## FAM161A (Protein FAM161A) in Homo sapiens

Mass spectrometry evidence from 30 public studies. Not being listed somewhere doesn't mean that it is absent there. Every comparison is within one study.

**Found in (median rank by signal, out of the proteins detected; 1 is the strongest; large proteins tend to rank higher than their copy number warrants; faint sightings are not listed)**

- sperm; #1700 of 4500 (6 studies, 730 to 3200)
- RC-K8 cells; #4500 of 7800 (1 study)
- HEK293T cells; #4600 of 7100 (2 studies, 3800 to 5500)
- iPSC-derived retinal pigment epithelium; #4900 of 7600 (1 study)
- embryoid bodies; #5600 of 9500 (1 study)
- 1321N1 cells; #6200 of 11000 (1 study)
- induced pluripotent stem cells; #5900 of 9600 (1 study)
- D283 Med cells; #6000 of 9600 (1 study)
- HEK293 cells; #7400 of 11000 (1 study)

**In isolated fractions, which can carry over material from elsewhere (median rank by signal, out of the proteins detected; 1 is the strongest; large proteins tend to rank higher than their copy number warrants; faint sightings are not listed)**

- KE-37 cells, centrosomes; #790 of 3000 (1 study)

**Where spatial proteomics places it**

- microtubule cytoskeleton; HEK293 cells
- Golgi apparatus, including endosome and lysosome (UniProt gives cytoplasm and cytoskeleton); HCC827 cells
- cytosol; HEK293 cells

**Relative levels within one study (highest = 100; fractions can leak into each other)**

- HCC1143 cells 100, CAL-51 cells 76, MDA-MB-157 cells 71, SUM149PT cells 70, down to T47D cells 35
- REH cells 100, Jurkat cells 100, CCRF-HSB-2 cells 89, NALM-6 cells 83, down to 697 cells 31

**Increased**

- 22Rv1 prostate cancer cells vs benign RWPE-1 cells, both in MEM, in human 22Rv1 prostate cancer cells vs human RWPE-1 benign prostate epithelial cells: quantified only in 22Rv1 (n=3)
- Torin plus CK2 inhibitor vs Torin alone, in cultured human cells (FamC set): 1.5-fold (n=4)
- day 10 of neuronal differentiation vs undifferentiated iPSCs, in human KOLF2.1J iPSCs differentiated into neurons in culture: 4.9-fold (n=5)
- day 14 of neuronal differentiation vs undifferentiated iPSCs, in human KOLF2.1J iPSCs differentiated into neurons in culture: 27-fold (n=5)
- day 21 of neuronal differentiation vs undifferentiated iPSCs, in human KOLF2.1J iPSCs differentiated into neurons in culture: 7.1-fold (n=5)
- day 28 of neuronal differentiation vs undifferentiated iPSCs, in human KOLF2.1J iPSCs differentiated into neurons in culture: 11-fold (n=5)
- large cell neuroendocrine carcinoma vs adenocarcinoma, in early-stage non-small cell lung cancer tumours: 1.5-fold (n=10)

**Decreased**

- influenza A virus infection (18 h) vs mock, in human A549 cells: 1.7-fold (n=3)
- covalent PIN1 inhibitor CL41 vs DMSO, in cultured human cells: 1.9-fold (n=2)
- covalent PIN1 inhibitor CL71 vs DMSO, in cultured human cells: 1.4-fold (n=2)
- day 21 of differentiation vs day 0 iPSCs, in human Ff-I01 iPSCs differentiated into hepatocyte-like cells in 2D culture: 5.3-fold (n=3)
- WEHI-092 (10 µM, 24 h) vs DMSO, in human MDA-MB-231 breast cancer cells: 3.2-fold (n=5)
- WEHI-092 (24 h) vs DMSO, in human MDA-MB-231 breast cancer cells: 3.2-fold (n=5)
- compound T (48 h) vs DMSO, in human PC3 cells: 1.6-fold (n=3)
- differentiation for 10 days vs undifferentiated, wild type, in human SH-SY5Y neuroblastoma cells: 1.7-fold (n=3)

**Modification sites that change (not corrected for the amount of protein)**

- S650 phosphorylation (Q3B820): 1 day vs 0 min of differentiation, in human pluripotent stem cells differentiating into cerebral organoids: 1.3-fold higher (n=4)
- S650 phosphorylation (Q3B820): 8 days vs 0 min of differentiation, in human pluripotent stem cells differentiating into cerebral organoids: 1.3-fold lower (n=4)